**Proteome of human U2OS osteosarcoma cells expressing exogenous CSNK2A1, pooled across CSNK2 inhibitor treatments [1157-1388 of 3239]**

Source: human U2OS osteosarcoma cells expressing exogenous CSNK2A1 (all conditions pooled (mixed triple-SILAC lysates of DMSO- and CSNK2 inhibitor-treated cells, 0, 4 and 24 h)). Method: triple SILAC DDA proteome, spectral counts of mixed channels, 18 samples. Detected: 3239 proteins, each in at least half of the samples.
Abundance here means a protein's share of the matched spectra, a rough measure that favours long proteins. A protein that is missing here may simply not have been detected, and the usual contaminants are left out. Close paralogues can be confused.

| Rank | Gene name | Protein name | Amount (%) | Detected in |
| --- | --- | --- | --- | --- |
| 1157 | NPC2 | NPC intracellular cholesterol transporter 2 | 0.018 | 18/18 |
| 1158 | TMEM43 | Transmembrane protein 43 | 0.018 | 18/18 |
| 1159 | POLD1 | DNA polymerase delta catalytic subunit | 0.018 | 18/18 |
| 1160 | BCAP31 | B-cell receptor-associated protein 31 | 0.018 | 18/18 |
| 1161 | NRBP1 | Nuclear receptor-binding protein | 0.018 | 18/18 |
| 1162 | MAT2B | Methionine adenosyltransferase 2 subunit beta | 0.018 | 18/18 |
| 1163 | QNG1 | Queuosine 5'-phosphate N-glycosylase/hydrolase | 0.018 | 18/18 |
| 1164 | KIF23 | Kinesin-like protein KIF23 | 0.018 | 18/18 |
| 1165 | RALA | Ras-related protein Ral-A | 0.018 | 18/18 |
| 1166 | ATP5F1D | ATP synthase F(1) complex subunit delta, mitochondrial | 0.018 | 18/18 |
| 1167 | TMED9 | Transmembrane emp24 domain-containing protein 9 | 0.018 | 18/18 |
| 1168 | PDS5B | Sister chromatid cohesion protein PDS5 homolog B | 0.018 | 18/18 |
| 1169 | CTNNBL1 | Beta-catenin-like protein 1 | 0.018 | 18/18 |
| 1170 | SNX32/SNX6 | Sorting nexin-32 | 0.018 | 18/18 |
| 1171 | NAGK | N-acetyl-D-glucosamine kinase | 0.018 | 18/18 |
| 1172 | GPRC5A | Retinoic acid-induced protein 3 | 0.018 | 18/18 |
| 1173 | PAFAH1B1 | Platelet-activating factor acetylhydrolase IB subunit beta | 0.018 | 18/18 |
| 1174 | OCIAD1 | OCIA domain-containing protein 1 | 0.017 | 18/18 |
| 1175 | GPKOW | G-patch domain and KOW motifs-containing protein | 0.017 | 18/18 |
| 1176 | GATAD2B | Transcriptional repressor p66-beta | 0.017 | 18/18 |
| 1177 | ACADM | Medium-chain specific acyl-CoA dehydrogenase, mitochondrial | 0.017 | 18/18 |
| 1178 | CRYZ | Quinone oxidoreductase | 0.017 | 18/18 |
| 1179 | DNMT1 | DNA (cytosine-5)-methyltransferase 1 | 0.017 | 18/18 |
| 1180 | CUTA | Protein CutA | 0.017 | 18/18 |
| 1181 | GPHN | Gephyrin | 0.017 | 18/18 |
| 1182 | PPP2R1B | Serine/threonine-protein phosphatase 2A 65 kDa regulatory subunit A beta isoform | 0.017 | 18/18 |
| 1183 | RPL26/RPL26L1 | Large ribosomal subunit protein uL24 | 0.017 | 18/18 |
| 1184 | SSR1 | Translocon-associated protein subunit alpha | 0.017 | 18/18 |
| 1185 | IMPA1 | Inositol monophosphatase 1 | 0.017 | 18/18 |
| 1186 | RRM2B | Ribonucleoside-diphosphate reductase subunit M2 B | 0.017 | 18/18 |
| 1187 | PAFAH1B3 | Platelet-activating factor acetylhydrolase IB subunit alpha1 | 0.017 | 18/18 |
| 1188 | PPP1R12A | Protein phosphatase 1 regulatory subunit 12A | 0.017 | 18/18 |
| 1189 | EIF2B3 | Translation initiation factor eIF2B subunit gamma | 0.017 | 18/18 |
| 1190 | SSR4 | Translocon-associated protein subunit delta | 0.017 | 18/18 |
| 1191 | PPP5C | Serine/threonine-protein phosphatase 5 | 0.017 | 18/18 |
| 1192 | LUC7L | Putative RNA-binding protein Luc7-like 1 | 0.017 | 18/18 |
| 1193 | EDC4 | Enhancer of mRNA-decapping protein 4 | 0.017 | 18/18 |
| 1194 | SPAG9 | C-Jun-amino-terminal kinase-interacting protein 4 | 0.017 | 18/18 |
| 1195 | TSNAX | Translin-associated protein X | 0.017 | 18/18 |
| 1196 | LYPLA2 | Acyl-protein thioesterase 2 | 0.017 | 18/18 |
| 1197 | SEPTIN10 | Septin-10 | 0.017 | 18/18 |
| 1198 | NCAPH | Condensin complex subunit 2 | 0.017 | 18/18 |
| 1199 | CAPG | Macrophage-capping protein | 0.017 | 18/18 |
| 1200 | FAM120A2P/FAM120A | Putative uncharacterized protein FAM120A2P | 0.017 | 18/18 |
| 1201 | CSTF3 | Cleavage stimulation factor subunit 3 | 0.017 | 18/18 |
| 1202 | TOM1 | Target of Myb1 membrane trafficking protein | 0.017 | 18/18 |
| 1203 | GSDMD | Gasdermin-D | 0.017 | 18/18 |
| 1204 | PICALM | Phosphatidylinositol-binding clathrin assembly protein | 0.017 | 18/18 |
| 1205 | UBA2 | SUMO-activating enzyme subunit 2 | 0.017 | 18/18 |
| 1206 | NFKB2 | Nuclear factor NF-kappa-B p100 subunit | 0.017 | 18/18 |
| 1207 | SF3A2 | Splicing factor 3A subunit 2 | 0.017 | 18/18 |
| 1208 | NAA10/NAA11 | N-alpha-acetyltransferase 10 | 0.017 | 18/18 |
| 1209 | GAA | Lysosomal alpha-glucosidase | 0.017 | 18/18 |
| 1210 | MBOAT7 | Membrane-bound acylglycerophosphatidylinositol O-acyltransferase MBOAT7 | 0.017 | 18/18 |
| 1211 | CHMP5 | Charged multivesicular body protein 5 | 0.017 | 18/18 |
| 1212 | PSMF1 | Proteasome inhibitor PI31 subunit | 0.017 | 18/18 |
| 1213 | PODXL | Podocalyxin | 0.017 | 18/18 |
| 1214 | NUDCD3 | NudC domain-containing protein 3 | 0.017 | 18/18 |
| 1215 | DNAJB11 | DnaJ homolog subfamily B member 11 | 0.017 | 18/18 |
| 1216 | ERP44 | Endoplasmic reticulum resident protein 44 | 0.017 | 18/18 |
| 1217 | ADD1/ADD2 | Alpha-adducin | 0.017 | 18/18 |
| 1218 | NUP98 | Nuclear pore complex protein Nup98-Nup96 | 0.017 | 18/18 |
| 1219 | SNRNP40 | U5 small nuclear ribonucleoprotein 40 kDa protein | 0.017 | 18/18 |
| 1220 | LRRC20 | Leucine-rich repeat-containing protein 20 | 0.017 | 18/18 |
| 1221 | XPOT | Exportin-T | 0.017 | 18/18 |
| 1222 | AATF | Protein AATF | 0.017 | 18/18 |
| 1223 | FIP1L1 | Pre-mRNA 3'-end-processing factor FIP1 | 0.017 | 18/18 |
| 1224 | RHOT2 | Mitochondrial Rho GTPase 2 | 0.017 | 18/18 |
| 1225 | MYO1B | Unconventional myosin-Ib | 0.017 | 18/18 |
| 1226 | IPO8 | Importin-8 | 0.017 | 18/18 |
| 1227 | AASDHPPT | L-aminoadipate-semialdehyde dehydrogenase-phosphopantetheinyl transferase | 0.017 | 18/18 |
| 1228 | TFG | Protein TFG | 0.017 | 18/18 |
| 1229 | ERC2/ERC1 | ERC protein 2 | 0.017 | 18/18 |
| 1230 | CNOT1 | CCR4-NOT transcription complex subunit 1 | 0.016 | 18/18 |
| 1231 | TOMM40 | Mitochondrial import receptor subunit TOM40 homolog | 0.016 | 18/18 |
| 1232 | MCAM | Cell surface glycoprotein MUC18 | 0.016 | 18/18 |
| 1233 | SNW1 | SNW domain-containing protein 1 | 0.016 | 18/18 |
| 1234 | SEC23B | Protein transport protein Sec23B | 0.016 | 18/18 |
| 1235 | ECPAS | Proteasome adapter and scaffold protein ECM29 | 0.016 | 18/18 |
| 1236 | UHRF1 | E3 ubiquitin-protein ligase UHRF1 | 0.016 | 18/18 |
| 1237 | LSM14B | Protein LSM14 homolog B | 0.016 | 18/18 |
| 1238 | ENOPH1 | Enolase-phosphatase E1 | 0.016 | 18/18 |
| 1239 | RPL35 | Large ribosomal subunit protein uL29 | 0.016 | 18/18 |
| 1240 | PPP3CA | Protein phosphatase 3 catalytic subunit alpha | 0.016 | 18/18 |
| 1241 | UBA3 | NEDD8-activating enzyme E1 catalytic subunit | 0.016 | 18/18 |
| 1242 | ZW10 | Centromere/kinetochore protein zw10 homolog | 0.016 | 18/18 |
| 1243 | RPS28 | Small ribosomal subunit protein eS28 | 0.016 | 18/18 |
| 1244 | THOP1 | Thimet oligopeptidase | 0.016 | 18/18 |
| 1245 | RPL36A/RPL36AL | Large ribosomal subunit protein eL42 | 0.016 | 18/18 |
| 1246 | LSM2 | U6 snRNA-associated Sm-like protein LSm2 | 0.016 | 18/18 |
| 1247 | PTCD3 | Small ribosomal subunit protein mS39 | 0.016 | 18/18 |
| 1248 | DDX18 | ATP-dependent RNA helicase DDX18 | 0.016 | 18/18 |
| 1249 | PDHA1/PDHA2 | Pyruvate dehydrogenase E1 component subunit alpha, somatic form, mitochondrial | 0.016 | 18/18 |
| 1250 | DDX39A | ATP-dependent RNA helicase DDX39A | 0.016 | 18/18 |
| 1251 | CBX1 | Chromobox protein homolog 1 | 0.016 | 18/18 |
| 1252 | SPATS2L | SPATS2-like protein | 0.016 | 18/18 |
| 1253 | SCRIB | Protein scribble homolog | 0.016 | 18/18 |
| 1254 | RPLP1 | Large ribosomal subunit protein P1 | 0.016 | 18/18 |
| 1255 | IDH3A | Isocitrate dehydrogenase [NAD] subunit alpha, mitochondrial | 0.016 | 18/18 |
| 1256 | NCBP1 | Nuclear cap-binding protein subunit 1 | 0.016 | 18/18 |
| 1257 | RPL36 | Large ribosomal subunit protein eL36 | 0.016 | 18/18 |
| 1258 | MRE11 | Double-strand break repair protein MRE11 | 0.016 | 18/18 |
| 1259 | PFKL | ATP-dependent 6-phosphofructokinase, liver type | 0.016 | 18/18 |
| 1260 | CORO7 | Coronin-7 | 0.016 | 18/18 |
| 1261 | ZNF207 | BUB3-interacting and GLEBS motif-containing protein ZNF207 | 0.016 | 18/18 |
| 1262 | DTYMK | Thymidylate kinase | 0.016 | 18/18 |
| 1263 | PGRMC2 | Membrane-associated progesterone receptor component 2 | 0.016 | 18/18 |
| 1264 | NIP7 | 60S ribosome subunit biogenesis protein NIP7 homolog | 0.016 | 18/18 |
| 1265 | SRM | Spermidine synthase | 0.016 | 18/18 |
| 1266 | CPSF3 | Cleavage and polyadenylation specificity factor subunit 3 | 0.016 | 18/18 |
| 1267 | TP53I3 | Quinone oxidoreductase PIG3 | 0.016 | 18/18 |
| 1268 | NAPA/NAPB | Alpha-soluble NSF attachment protein | 0.016 | 18/18 |
| 1269 | SUPT5H | Transcription elongation factor SPT5 | 0.016 | 18/18 |
| 1270 | G3BP2 | Ras GTPase-activating protein-binding protein 2 | 0.016 | 18/18 |
| 1271 | SNRPE | Small nuclear ribonucleoprotein E | 0.016 | 18/18 |
| 1272 | SRRM1 | Serine/arginine repetitive matrix protein 1 | 0.016 | 18/18 |
| 1273 | MLEC | Malectin | 0.016 | 18/18 |
| 1274 | DKC1 | H/ACA ribonucleoprotein complex subunit DKC1 | 0.016 | 18/18 |
| 1275 | ENAH | Protein enabled homolog | 0.016 | 18/18 |
| 1276 | VASP | Vasodilator-stimulated phosphoprotein | 0.016 | 18/18 |
| 1277 | UBE2L5/UBE2L3 | Ubiquitin-conjugating enzyme E2 L5 | 0.016 | 18/18 |
| 1278 | LTN1 | E3 ubiquitin-protein ligase listerin | 0.016 | 18/18 |
| 1279 | GLOD4 | Glyoxalase domain-containing protein 4 | 0.016 | 18/18 |
| 1280 | NT5C2 | Cytosolic purine 5'-nucleotidase | 0.016 | 18/18 |
| 1281 | IFI16/PYHIN1 | Gamma-interferon-inducible protein 16 | 0.016 | 18/18 |
| 1282 | SLC1A5 | Neutral amino acid transporter B(0) | 0.016 | 18/18 |
| 1283 | CRIP2 | Cysteine-rich protein 2 | 0.016 | 18/18 |
| 1284 | TKFC | Triokinase/FMN cyclase | 0.015 | 18/18 |
| 1285 | PPP4R1 | Serine/threonine-protein phosphatase 4 regulatory subunit 1 | 0.015 | 18/18 |
| 1286 | ACAD9 | Complex I assembly factor ACAD9, mitochondrial | 0.015 | 18/18 |
| 1287 | ALDH9A1 | 4-trimethylaminobutyraldehyde dehydrogenase | 0.015 | 18/18 |
| 1288 | SMAP | Small acidic protein | 0.015 | 18/18 |
| 1289 | RIC8A/RIC8B | Chaperone Ric-8A | 0.015 | 18/18 |
| 1290 | GMFG/GMFB | Glia maturation factor gamma | 0.015 | 18/18 |
| 1291 | YTHDF2 | YTH domain-containing family protein 2 | 0.015 | 18/18 |
| 1292 | TRMT1 | tRNA (guanine(26)-N(2))-dimethyltransferase | 0.015 | 18/18 |
| 1293 | CPNE1 | Copine-1 | 0.015 | 18/18 |
| 1294 | MRC2 | C-type mannose receptor 2 | 0.015 | 18/18 |
| 1295 | ECH1 | Delta(3,5)-Delta(2,4)-dienoyl-CoA isomerase, mitochondrial | 0.015 | 18/18 |
| 1296 | FCRL3 | Fc receptor-like protein 3 | 0.015 | 18/18 |
| 1297 | TPP1 | Tripeptidyl-peptidase 1 | 0.015 | 18/18 |
| 1298 | CRK | Adapter molecule crk | 0.015 | 18/18 |
| 1299 | NHLRC2 | NHL repeat-containing protein 2 | 0.015 | 18/18 |
| 1300 | COLGALT1 | Procollagen galactosyltransferase 1 | 0.015 | 18/18 |
| 1301 | NIFK | MKI67 FHA domain-interacting nucleolar phosphoprotein | 0.015 | 18/18 |
| 1302 | CCNB1 | G2/mitotic-specific cyclin-B1 | 0.015 | 18/18 |
| 1303 | RRAS/RRAS2 | Ras-related protein R-Ras | 0.015 | 18/18 |
| 1304 | COMT | Catechol O-methyltransferase | 0.015 | 18/18 |
| 1305 | PYCR2 | Pyrroline-5-carboxylate reductase 2 | 0.015 | 18/18 |
| 1306 | ADRM1 | Proteasomal ubiquitin receptor ADRM1 | 0.015 | 18/18 |
| 1307 | LAS1L | Ribosomal biogenesis protein LAS1L | 0.015 | 18/18 |
| 1308 | PALM2AKAP2 | PALM2-AKAP2 fusion protein | 0.015 | 18/18 |
| 1309 | PRKCG/PRKCB/PRKCA | Protein kinase C gamma type | 0.015 | 18/18 |
| 1310 | ISOC1 | Isochorismatase domain-containing protein 1 | 0.015 | 18/18 |
| 1311 | PRPF6 | Pre-mRNA-processing factor 6 | 0.015 | 18/18 |
| 1312 | RCL1 | RNA 3'-terminal phosphate cyclase-like protein | 0.015 | 18/18 |
| 1313 | LBR | Delta(14)-sterol reductase LBR | 0.015 | 18/18 |
| 1314 | EEA1 | Early endosome antigen 1 | 0.015 | 18/18 |
| 1315 | ATXN2L | Ataxin-2-like protein | 0.015 | 18/18 |
| 1316 | RRP9 | U3 small nucleolar RNA-interacting protein 2 | 0.015 | 18/18 |
| 1317 | CIAO1 | Probable cytosolic iron-sulfur protein assembly protein CIAO1 | 0.015 | 18/18 |
| 1318 | RBM3 | RNA-binding protein 3 | 0.015 | 18/18 |
| 1319 | NT5DC1 | 5'-nucleotidase domain-containing protein 1 | 0.015 | 18/18 |
| 1320 | PFDN5 | Prefoldin subunit 5 | 0.015 | 18/18 |
| 1321 | CSNK2A2 | Casein kinase II subunit alpha' | 0.015 | 18/18 |
| 1322 | HEBP2 | Heme-binding protein 2 | 0.015 | 18/18 |
| 1323 | SCP2 | Sterol carrier protein 2 | 0.015 | 18/18 |
| 1324 | NUDT1 | Oxidized purine nucleoside triphosphate hydrolase | 0.015 | 18/18 |
| 1325 | NUP54 | Nucleoporin p54 | 0.015 | 18/18 |
| 1326 | DHRS7 | Dehydrogenase/reductase SDR family member 7 | 0.015 | 18/18 |
| 1327 | HSD17B11 | Estradiol 17-beta-dehydrogenase 11 | 0.015 | 18/18 |
| 1328 | DDAH1 | N(G),N(G)-dimethylarginine dimethylaminohydrolase 1 | 0.015 | 18/18 |
| 1329 | DAGLB | Diacylglycerol lipase-beta | 0.015 | 18/18 |
| 1330 | TSPYL5 | Testis-specific Y-encoded-like protein 5 | 0.015 | 18/18 |
| 1331 | LAMP2 | Lysosome-associated membrane glycoprotein 2 | 0.015 | 18/18 |
| 1332 | SHC1/SHC2 | SHC-transforming protein 1 | 0.015 | 18/18 |
| 1333 | ABCF2 | ATP-binding cassette sub-family F member 2 | 0.015 | 18/18 |
| 1334 | PSMB7 | Proteasome subunit beta type-7 | 0.015 | 18/18 |
| 1335 | RAB6A/RAB39A/RAB6B | Ras-related protein Rab-6A | 0.015 | 18/18 |
| 1336 | NNT | NAD(P) transhydrogenase, mitochondrial | 0.015 | 18/18 |
| 1337 | MOGS | Mannosyl-oligosaccharide glucosidase | 0.015 | 18/18 |
| 1338 | TRMT112 | Multifunctional methyltransferase subunit TRM112-like protein | 0.015 | 18/18 |
| 1339 | MRPL44 | Large ribosomal subunit protein mL44 | 0.015 | 18/18 |
| 1340 | STXBP2 | Syntaxin-binding protein 2 | 0.015 | 18/18 |
| 1341 | ROCK2 | Rho-associated protein kinase 2 | 0.015 | 18/18 |
| 1342 | SUMF2 | Inactive C-alpha-formylglycine-generating enzyme 2 | 0.015 | 18/18 |
| 1343 | PSMB6 | Proteasome subunit beta type-6 | 0.015 | 17/18 |
| 1344 | DDX27 | Probable ATP-dependent RNA helicase DDX27 | 0.015 | 18/18 |
| 1345 | DDX56 | Probable ATP-dependent RNA helicase DDX56 | 0.015 | 18/18 |
| 1346 | HDHD5 | Haloacid dehalogenase-like hydrolase domain-containing 5 | 0.015 | 18/18 |
| 1347 | LYPLA1 | Acyl-protein thioesterase 1 | 0.015 | 18/18 |
| 1348 | NUP133 | Nuclear pore complex protein Nup133 | 0.014 | 18/18 |
| 1349 | PCYOX1 | Prenylcysteine oxidase 1 | 0.014 | 18/18 |
| 1350 | EMD | Emerin | 0.014 | 18/18 |
| 1351 | PTPN23 | Tyrosine-protein phosphatase non-receptor type 23 | 0.014 | 18/18 |
| 1352 | PTRH2 | Peptidyl-tRNA hydrolase 2, mitochondrial | 0.014 | 18/18 |
| 1353 | IDE | Insulin-degrading enzyme | 0.014 | 18/18 |
| 1354 | PPIH | Peptidyl-prolyl cis-trans isomerase H | 0.014 | 18/18 |
| 1355 | CDC27 | Cell division cycle protein 27 homolog | 0.014 | 18/18 |
| 1356 | UCHL3 | Ubiquitin carboxyl-terminal hydrolase isozyme L3 | 0.014 | 18/18 |
| 1357 | LIG1 | DNA ligase 1 | 0.014 | 18/18 |
| 1358 | RRS1 | Ribosome biogenesis regulatory protein homolog | 0.014 | 18/18 |
| 1359 | SRI | Sorcin | 0.014 | 18/18 |
| 1360 | RAB14 | Ras-related protein Rab-14 | 0.014 | 18/18 |
| 1361 | WDR43 | WD repeat-containing protein 43 | 0.014 | 18/18 |
| 1362 | QRICH1 | Transcriptional regulator QRICH1 | 0.014 | 18/18 |
| 1363 | USP10 | Ubiquitin carboxyl-terminal hydrolase 10 | 0.014 | 18/18 |
| 1364 | NELFE | Negative elongation factor E | 0.014 | 18/18 |
| 1365 | EIF2B1 | Translation initiation factor eIF2B subunit alpha | 0.014 | 18/18 |
| 1366 | TNPO3 | Transportin-3 | 0.014 | 18/18 |
| 1367 | PPM1A | Protein phosphatase 1A | 0.014 | 18/18 |
| 1368 | UTP14C/UTP14A | U3 small nucleolar RNA-associated protein 14 homolog C | 0.014 | 18/18 |
| 1369 | RBM10 | RNA-binding protein 10 | 0.014 | 18/18 |
| 1370 | TJP2 | Tight junction protein 2 | 0.014 | 18/18 |
| 1371 | TMED10 | Transmembrane emp24 domain-containing protein 10 | 0.014 | 18/18 |
| 1372 | HGS | Hepatocyte growth factor-regulated tyrosine kinase substrate | 0.014 | 18/18 |
| 1373 | CD9 | CD9 antigen | 0.014 | 18/18 |
| 1374 | PDPR | Pyruvate dehydrogenase phosphatase regulatory subunit, mitochondrial | 0.014 | 18/18 |
| 1375 | MGST3 | Glutathione S-transferase 3, mitochondrial | 0.014 | 18/18 |
| 1376 | DNAJC7 | DnaJ homolog subfamily C member 7 | 0.014 | 18/18 |
| 1377 | ADNP | Activity-dependent neuroprotector homeobox protein | 0.014 | 18/18 |
| 1378 | MRPL4 | Large ribosomal subunit protein uL4m | 0.014 | 18/18 |
| 1379 | CAPZA2 | F-actin-capping protein subunit alpha-2 | 0.014 | 18/18 |
| 1380 | PWP2 | Periodic tryptophan protein 2 homolog | 0.014 | 18/18 |
| 1381 | VAPA | Vesicle-associated membrane protein-associated protein A | 0.014 | 18/18 |
| 1382 | DYNC1I2 | Cytoplasmic dynein 1 intermediate chain 2 | 0.014 | 18/18 |
| 1383 | NUP35 | Nucleoporin NUP35 | 0.014 | 18/18 |
| 1384 | GNAI3 | Guanine nucleotide-binding protein G(i) subunit alpha-3 | 0.014 | 18/18 |
| 1385 | MRPL28 | Large ribosomal subunit protein bL28m | 0.014 | 18/18 |
| 1386 | ATP6V0D1 | V-type proton ATPase subunit d 1 | 0.014 | 18/18 |
| 1387 | TPD52 | Tumor protein D52 | 0.014 | 18/18 |
| 1388 | LRRC47 | Leucine-rich repeat-containing protein 47 | 0.014 | 18/18 |